**PA4357 (Transcriptional regulator HTH-type FeoC domain-containing protein) in Pseudomonas aeruginosa**

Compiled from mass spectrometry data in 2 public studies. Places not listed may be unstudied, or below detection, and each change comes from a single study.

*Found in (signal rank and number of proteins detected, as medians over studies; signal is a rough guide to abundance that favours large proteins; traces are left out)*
cultured cells	no. 1900 of 3500 (2 studies, 1400 to 2400)

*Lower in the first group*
oxaborole-resistant mutant 5 vs wild type — Pseudomonas aeruginosa cultured in LB medium to early stationary phase — 1.7× (n=4)
oxaborole-resistant mutant 7 vs wild type — Pseudomonas aeruginosa cultured in LB medium to early stationary phase — 1.6× (n=4)
oxaborole-resistant mutant 10 vs wild type — Pseudomonas aeruginosa cultured in LB medium to early stationary phase — 2× (n=4)
oxaborole-resistant mutant 11 vs wild type — Pseudomonas aeruginosa cultured in LB medium to early stationary phase — 4.1× (n=4)